lysophospholipase (pnpla7b) in Danio rerio [A0A8N7T7U6]

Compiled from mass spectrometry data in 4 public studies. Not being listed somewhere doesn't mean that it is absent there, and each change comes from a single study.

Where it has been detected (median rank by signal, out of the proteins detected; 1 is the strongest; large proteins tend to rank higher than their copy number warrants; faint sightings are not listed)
- embryo; rank 1200 of 7700 (1 study)
- larval trunk; rank 2900 of 5700 (1 study)
- liver; rank 2900 of 5200 (1 study)

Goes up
- day 28 (late stationary phase) vs day 4 (early exponential phase) [zebrafish PAC2 embryonic cell line cultured cells]: 1.7x (n=3)
- day 18 (early stationary phase) vs day 7 (mid-exponential phase) [zebrafish PAC2 embryonic cell line cultured cells]: 1.8x (n=3)